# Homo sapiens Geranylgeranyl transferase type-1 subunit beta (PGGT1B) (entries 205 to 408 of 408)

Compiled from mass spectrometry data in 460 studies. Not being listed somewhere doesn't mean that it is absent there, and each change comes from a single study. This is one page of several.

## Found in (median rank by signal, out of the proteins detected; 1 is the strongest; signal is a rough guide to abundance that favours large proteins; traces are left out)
- PLB-985 cells: no. 3300 of 5900 (1 study)
- OCI-AML5 cells: no. 3300 of 5900 (1 study)
- naive T cells: no. 3200 of 5400 (1 study)
- brainstem: no. 2700 of 4000 (1 study)
- EGI-1 cells: no. 3300 of 5800 (1 study)
- A431 cells: no. 3400 of 6200 (2 studies, 2900 to 3900)
- liver: no. 3300 of 5700 (6 studies, 2500 to 3600)
- DAOY cells: no. 3600 of 7000 (1 study)
- MM6 cells: no. 3400 of 5900 (1 study)
- bronchial epithelial cells: no. 3200 of 5500 (1 study)
- SW480 cells: no. 3900 of 7900 (5 studies, 2900 to 5300)
- MRC-5 cells: no. 3400 of 5900 (1 study)
- hESC-derived organoids: no. 3700 of 7200 (1 study)
- tumor: no. 3500 of 6200 (1 study)
- HPNE cells: no. 3100 of 4900 (1 study)
- A549-ACE2 cells: no. 3300 of 5700 (1 study)
- kidney tubulointerstitium: no. 3700 of 6800 (1 study)
- endothelial colony forming cells: no. 4100 of 8300 (1 study)
- 1321N1 cells: no. 4600 of 11000 (1 study)
- bronchial epithelial cells (Homo sapiens with Severe acute respiratory syndrome-related coronavirus): no. 3300 of 5400 (1 study)
- ovarian tumor: no. 4000 of 8100 (2 studies, 3700 to 4300)
- HAP1 cells: no. 3800 of 7100 (9 studies, middle half 3700 to 4000)
- HEL cells: no. 3300 of 5500 (1 study)
- entorhinal cortex: no. 3100 of 4800 (1 study)
- Huh7 cells (Homo sapiens with MERS coronavirus): no. 3700 of 6900 (1 study)
- MRC-5 cells (Homo sapiens with Simian adenovirus Y25 with Severe acute respiratory syndrome coronavirus 2): no. 3500 of 5900 (1 study)
- trophectoderm-like cells: no. 4200 of 8600 (1 study)
- colon: no. 3100 of 4800 (3 studies, 2900 to 3300)
- Capan-2 cells: no. 3200 of 4900 (1 study)
- OPM-2 cells: no. 4100 of 8100 (1 study)
- NALM-6 cells: no. 4100 of 8100 (1 study)
- testis: no. 3500 of 5700 (1 study)
- bone marrow mesenchymal stem cells: no. 3800 of 7100 (1 study)
- telencephalic organoids: no. 3500 of 5900 (1 study)
- LPS141 cells: no. 3700 of 6600 (1 study)
- BT-474 cells: no. 4100 of 8000 (2 studies, 3200 to 5100)
- cultured cancer cells: no. 4200 of 8300 (1 study)
- mesangial cells: no. 3800 of 6800 (1 study)
- pancreatic duct-like organoids: no. 3300 of 5000 (2 studies, 2500 to 4000)
- AsPC-1 cells: no. 3800 of 6700 (1 study)
- THP-1 cells: no. 3600 of 6100 (8 studies, middle half 2800 to 4000)
- MDA-MB-468 cells: no. 4800 of 11000 (1 study)
- SK-MEL-2 cells: no. 4200 of 8000 (1 study)
- RKO cells: no. 3700 of 6500 (4 studies, 3200 to 4600)
- A549-ACE2 cells (Homo sapiens with Severe acute respiratory syndrome-related coronavirus): no. 3500 of 5700 (1 study)
- liver spheroids: no. 3600 of 5900 (1 study)
- 143B cells: no. 3100 of 4500 (1 study)
- organotypic epidermis: no. 3800 of 6700 (1 study)
- HCT116 cells: no. 3900 of 7000 (14 studies, middle half 3500 to 4400)
- iPSC-derived retinal pigment epithelium: no. 4100 of 7600 (1 study)
- HFFF-TERT fibroblasts (Homo sapiens with Human betaherpesvirus 5): no. 4100 of 7800 (1 study)
- left atrium: no. 3400 of 5300 (1 study)
- NCI-H2030 cells: no. 3700 of 6200 (1 study)
- UT-7 cells: no. 3600 of 5900 (1 study)
- U-937 cells: no. 3800 of 6400 (3 studies, 3100 to 4800)
- KCNR cells: no. 4400 of 8700 (1 study)
- glioma stem cells: no. 4400 of 8500 (2 studies)
- A549-ACE2 cells (Homo sapiens with Severe acute respiratory syndrome coronavirus 2): no. 3600 of 5700 (1 study)
- A549 cells: no. 4100 of 7400 (16 studies, middle half 3700 to 4400)
- iPSC-derived astrocytes: no. 4000 of 6900 (2 studies, 3600 to 4300)
- OCI-AML2 cells: no. 3700 of 6100 (1 study)
- LS174T cells: no. 3700 of 6000 (1 study)
- SK-N-BE(2)-C cells: no. 3300 of 4700 (1 study)
- MDA-MB-231 cells: no. 3900 of 6700 (10 studies, middle half 2700 to 4500)
- GAMG cells: no. 4000 of 7000 (2 studies, 3700 to 4300)
- brain microvascular endothelial cells: no. 3400 of 4900 (3 studies, 2700 to 4900)
- Merkel cell carcinoma xenograft tumor (Homo sapiens with Mus musculus): no. 5000 of 11000 (1 study)
- dermal fibroblasts: no. 3700 of 5700 (4 studies, 3500 to 3800)
- MOLT-4 cells: no. 3800 of 6100 (1 study)
- SD-1 cells: no. 3700 of 5700 (1 study)
- vertebra: no. 3700 of 5700 (1 study)
- HaCaT cells: no. 4600 of 9000 (2 studies, 4100 to 5100)
- giant cell tumor of bone cells: no. 4100 of 7000 (1 study)
- CD34+ hematopoietic stem/progenitor cells: no. 4100 of 7000 (1 study)
- Huh7 cells: no. 4300 of 7900 (6 studies, 3400 to 5500)
- HT-1080 cells: no. 4500 of 8500 (2 studies, 3400 to 5700)
- DU145 cells: no. 3900 of 6200 (2 studies, 3700 to 4000)
- cultured breast cell line: no. 4100 of 6900 (1 study)
- vertebra bone marrow: no. 3600 of 5400 (1 study)
- osteosarcoma cells: no. 4200 of 7100 (1 study)
- esophagus: no. 3800 of 6000 (1 study)
- Caco-2 cells: no. 3800 of 6000 (2 studies, 2900 to 4800)
- medulloblastoma: no. 4500 of 8200 (1 study)
- induced pluripotent stem cells: no. 4400 of 7900 (10 studies, middle half 4100 to 4600)
- Mast97 cells: no. 4700 of 8700 (1 study)
- mesenchymal stem cells: no. 4200 of 7200 (2 studies, 3800 to 4700)
- medulloblastoma tumor: no. 4600 of 8300 (1 study)
- AGS cells: no. 3600 of 5300 (3 studies, 3600 to 4400)
- fibroblasts (Homo sapiens with Murine respirovirus): no. 4300 of 7300 (1 study)
- lentoid bodies: no. 4700 of 8700 (1 study)
- head and neck squamous cell carcinoma tumor: no. 4800 of 9200 (1 study)
- HepG2 cells: no. 4500 of 7800 (9 studies, middle half 3400 to 4700)
- iPSC-derived cardiac cells: no. 4200 of 6800 (1 study)
- right atrium: no. 3700 of 5300 (1 study)
- HPAC cells: no. 4000 of 6100 (1 study)
- foreskin fibroblasts: no. 4300 of 7200 (1 study)
- fibroblasts: no. 4300 of 7000 (2 studies, 4200 to 4300)
- osteoblasts: no. 4300 of 7100 (1 study)
- temporal cortex: no. 3700 of 5300 (1 study)
- cholangiocytes: no. 4400 of 7500 (1 study)
- ovarian clear cell carcinoma cells: no. 4000 of 6100 (1 study)
- bone marrow mesenchymal stromal cells: no. 3900 of 5800 (1 study)
- QBI-293 cells: no. 4300 of 7000 (1 study)
- intestinal epithelial cell monolayers: no. 3800 of 5500 (1 study)
- HMy2.C1R cells: no. 4600 of 7700 (1 study)
- SK-MEL-28 cells: no. 5400 of 11000 (1 study)
- SW620 cells: no. 4300 of 6800 (3 studies, 4200 to 5500)
- A375 cells: no. 4700 of 8000 (4 studies, 3700 to 4800)
- SW1990 cells: no. 4400 of 7000 (1 study)
- embryoid bodies: no. 4500 of 7200 (1 study)
- HFFF2 cells: no. 4300 of 6700 (1 study)
- A549 cells (Homo sapiens with Simian adenovirus Y25 with Severe acute respiratory syndrome coronavirus 2): no. 4200 of 6400 (1 study)
- neural stem cells: no. 4900 of 8400 (2 studies, 4700 to 5000)
- Kasumi-1 cells: no. 4100 of 5900 (1 study)
- KM12SM cells: no. 4300 of 6700 (1 study)
- LP-1 cells: no. 4800 of 8100 (1 study)
- T-ALL cells: no. 4700 of 7500 (1 study)
- TEX cells: no. 4400 of 6800 (1 study)
- OECM-1 cells: no. 4400 of 6700 (1 study)
- BLM cells: no. 4800 of 7700 (1 study)
- neural progenitor cells: no. 4400 of 6500 (2 studies, 3700 to 5100)
- U-87 MG cells: no. 4700 of 7400 (1 study)
- MAST109 cells: no. 5100 of 8700 (1 study)
- A-498 cells: no. 4700 of 7400 (1 study)
- LM2 cells: no. 4600 of 7100 (1 study)
- NCI-H660 cells: no. 5300 of 9500 (1 study)
- NCI-H1975 cells: no. 4900 of 7900 (1 study)
- HFFF2 cells (Homo sapiens with Human betaherpesvirus 5): no. 4600 of 6800 (1 study)
- iPSC-derived neuronal cells: no. 4900 of 7600 (1 study)
- mammary xenograft tumor (Homo sapiens with Mus musculus): no. 5100 of 8100 (1 study)
- MCF-7 cells: no. 4900 of 7300 (8 studies, middle half 4400 to 5000)
- HMC3 cells: no. 5200 of 8200 (1 study)
- MEL202 R625G-DEG cells: no. 5100 of 7900 (1 study)
- metastatic pancreatic ductal adenocarcinoma tumor: no. 4800 of 7000 (1 study)
- hTERT RPE-1 cells: no. 5200 of 7800 (2 studies, 4700 to 5600)
- iPSC-derived cardiomyocytes: no. 6100 of 11000 (1 study)
- colon organoids: no. 5100 of 7500 (1 study)
- induced neurons: no. 5200 of 7600 (3 studies, 2900 to 5200)
- iPSC-derived neural cells: no. 5500 of 8300 (1 study)
- NCI-H929 cells: no. 5800 of 8500 (1 study)
- ARPE-19 cells: no. 5700 of 8300 (1 study)
- JJN-3 cells: no. 5800 of 8400 (1 study)

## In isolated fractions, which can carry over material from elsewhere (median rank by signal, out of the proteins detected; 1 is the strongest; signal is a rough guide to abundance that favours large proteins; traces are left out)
- LS1034 cells, culture medium: no. 1100 of 5700 (1 study)
- IMR-90 cells, soluble fraction: no. 1600 of 7100 (1 study)

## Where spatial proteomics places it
- cytosol: Flp-In 293 cells, HEK293 cells, SGBS preadipocytes

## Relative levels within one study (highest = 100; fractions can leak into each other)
- T47D cells 100, HCC1419 cells 90, HCC38 cells 87, MDA-MB-157 cells 75, down to MCF7 cells 47
- SUM185PE cells 100, HCC1599 cells 63, HCC2157 cells 60, MDA-MB-453 cells 58, down to MDA-MB-468 cells 43
- SKM-1 cells 100, RS4;11 cells 90, MM1 cells 88, OCI-AML3 cells 84, down to NB4 cells 18
- MN-60 cells 100, TANOUE cells 90, 380 cells 87, COG-LL-394h cells 85, down to NALM-16 cells 36
- adipocytes 100, white adipose tissue 46, stromal vascular fraction 41
- Jurkat cells 100, K562 cells 90, SK-MEL-147 cells 85, A431 cells 83, down to MCF7 cells 22
- fractions of neural stem cells: cytosol 100, whole 79, nucleus 46

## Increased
- human 22Rv1 prostate cancer cells vs human RWPE-1 benign prostate epithelial cells | 22Rv1 prostate cancer cells vs benign RWPE-1 cells, both in MEM | 1.8× (n=3)
- human A549 lung adenocarcinoma cells pre-treated with interferon alpha | RTCB knockout vs non-targeting control, both pre-treated with interferon alpha | quantified only in RTCB KO (n=4)
- human BT474 breast cancer cells | 20 µM E2 vs untreated | 1.7× (n=4)
- human Calu-3 cells | SARS-CoV-2 infection (24 h) vs mock | 1.5× (n=3)
- immature hepatocytes (day 16 of differentiation) derived from human embryonic stem cells | HNF4A DNA-binding domain deletion vs wild type, at day 16 | 1.5× (n=4)
- proliferative early-passage human IMR90 lung fibroblasts | Inflachromene (5 days) vs untreated | 1.7× (n=3)
- proliferative early-passage human IMR90 lung fibroblasts | serum starvation (0.01% FBS, 1 day) vs complete medium | 1.6× (n=3)
- human LNCaP prostate cancer cells vs human RWPE-1 benign prostate epithelial cells | LNCaP prostate cancer cells vs benign RWPE-1 cells, both in MEM | 1.6× (n=3)
- human MDA-MB-231 breast cancer cells | palbociclib (7 days) vs DMSO, in serum-containing medium | 1.3× (n=2)
- human MDA-MB-231 breast cancer cells | palbociclib (7 days) vs DMSO, serum-free medium for the last 24 h | 1.3× (n=3)
- human MDA-MB-231 triple-negative breast cancer cells | TR-57 (150 nM, 48 h) vs DMSO vehicle | 1.5× (n=11)
- extracellular vesicles secreted by human MOLM-14 acute myeloid leukemia cells | 100 nM crenolanib vs DMSO control | 1.3× (n=3)
- primary human myotubes differentiated in culture from skeletal muscle myoblasts in serum-free medium | day 10 vs day 1 of differentiation, without IGF1 | 1.7× (n=4)
- human ReNcell neural stem cells differentiated into neurons | day 8 vs day 0 of neuronal induction, 2D culture | 1.4× (n=2)
- human ReNcell neural stem cells differentiated into neurons | day 8 vs day 0 of neuronal induction, 3D culture | 1.4× (n=2)
- human induced pluripotent stem cell-derived retinal pigment epithelium monolayers | 12 h after enzymatic dissociation vs undissociated monolayer | 1.3× (n=3)
- human induced pluripotent stem cell-derived retinal pigment epithelium monolayers | 48 h after enzymatic dissociation vs undissociated monolayer | 1.4× (n=3)
- human SH-SY5Y neuroblastoma cells | differentiation for 10 days vs undifferentiated, wild type | 1.8× (n=3)
- laser-microdissected grey matter of temporal cortex from human post-mortem brain | semantic dementia vs non-demented controls | 1.9× (n=22)
- post-mortem middle temporal lobe grey matter from human donors | early-onset Alzheimer's disease vs age-matched cognitively unimpaired younger controls | 1.6× (n=11)
- human THP-1 cells | Semliki Forest virus infection vs mock | 1.6× (n=4)
- human naive pluripotent stem cells differentiated in 2D culture toward trophectoderm | 2% DMSO vs N2B27 medium without DMSO | 1.5×

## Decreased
- primary B cells isolated from human peripheral blood and cultured | EBV infection (2 days) vs uninfected | 1.7× (n=3)
- primary B cells isolated from human peripheral blood and cultured | EBV infection (4 days) vs uninfected | 2.3× (n=3)
- primary B cells isolated from human peripheral blood and cultured | EBV infection (7 days) vs uninfected | 2.4× (n=3)
- primary B cells isolated from human peripheral blood and cultured | EBV infection (14 days) vs uninfected | 2.3× (n=3)
- primary B cells isolated from human peripheral blood and cultured | EBV infection (28 days) vs uninfected | 2.3× (n=3)
- 10-week cortical organoids differentiated from human induced pluripotent stem cells vs human induced pluripotent stem cells (UCLiOO017-A-1 line) | cortical organoids (IDMA medium) vs undifferentiated iPSCs | 1.9× (n=3)
- 10-week cortical organoids differentiated from human induced pluripotent stem cells vs human induced pluripotent stem cells (UCLiOO017-A-1 line) | cortical organoids (BrainPhys medium) vs undifferentiated iPSCs | 2.5× (n=3)
- cultured human cells | Toxoplasma gondii infection vs uninfected | quantified only in uninfected (n=6)
- cultured human cells | STM METTL3 inhibitor vs DMSO | 1.4× (n=4)
- human neural stem cells differentiated in culture for 14 days vs human neural stem cells in culture | 14 days of differentiation (PBS) vs undifferentiated | quantified only in undifferentiated (n=3)
- frontal cortex tissue homogenates from human donors | cerebral amyloid angiopathy vs non-demented controls (Braak 0-3) | 1.8× (n=5)
- human iPSC-derived cells carrying doxycycline-inducible NGN2, cultured feeder-free | day 14 of neuronal induction vs undifferentiated iPSCs | 1.7× (n=3)
- human KOLF2.1J iPSCs differentiated into neurons in culture | day 21 of neuronal differentiation vs undifferentiated iPSCs | 1.6× (n=5)
- human KOLF2.1J iPSCs differentiated into neurons in culture | day 28 of neuronal differentiation vs undifferentiated iPSCs | 1.7× (n=5)
- human Ff-I01 iPSCs differentiated into hepatocyte-like cells in 2D culture | day 7 of differentiation vs day 0 iPSCs | 1.7× (n=3)
- human Ff-I01 iPSCs differentiated into hepatocyte-like cells in 2D culture | day 9 of differentiation vs day 0 iPSCs | 1.5× (n=3)
- human Ff-I01 iPSCs differentiated into hepatocyte-like cells in 2D culture | day 11 of differentiation vs day 0 iPSCs | 1.9× (n=3)
- human Ff-I01 iPSCs differentiated into hepatocyte-like cells in 2D culture | day 13 of differentiation vs day 0 iPSCs | 1.9× (n=3)
- human Ff-I01 iPSCs differentiated into hepatocyte-like cells in 2D culture | day 17 of differentiation vs day 0 iPSCs | 3× (n=2)
- human PC3 prostate cancer cells vs human RWPE-1 benign prostate epithelial cells | PC3 prostate cancer cells vs benign RWPE-1 cells, both in MEM | 1.5× (n=3)
- human SKOV3-IP1 ovarian cancer cells | 500 nM decitabine vs untreated | 1.8× (n=3)

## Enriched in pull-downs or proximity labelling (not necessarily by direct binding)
- anti-FLAG pull-downs from human MDA-MB-231 cells | Flag-UBL3 pull-down vs Flag empty vector | quantified only in Flag-UBL3 (n=3)
- anti-FLAG pull-downs from human MDA-MB-231 cells | Flag-UBL3 pull-down vs Flag-UBL3 C113/114A mutant pull-down | quantified only in Flag-UBL3 (n=3)
- primary high-grade serous ovarian cancer cells derived from patient ascites and cultured ex vivo | 3D spheres enriched for cancer stem cells vs adherent 2D culture | 1.9× (n=10)

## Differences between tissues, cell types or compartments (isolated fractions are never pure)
- Homo sapiens | primary adipocytes vs stromal vascular fraction | 2.4× higher (n=7)
- Homo sapiens CD4+ T cells | nucleus vs cytosol, resting cells | 5.3× lower (n=3)
- Homo sapiens CD4+ T cells | membrane/organelle fraction vs cytosol, resting cells | 3.9× lower (n=3)
- Homo sapiens foreskin fibroblasts | nuclear vs cytoplasmic fraction, mock-infected | 5× higher (n=3)
- human neural stem cells | nucleus vs cytosol | 2.1× lower (n=4)
- Homo sapiens | ductal organoids vs exocrine tissue | 9.1× lower (n=2)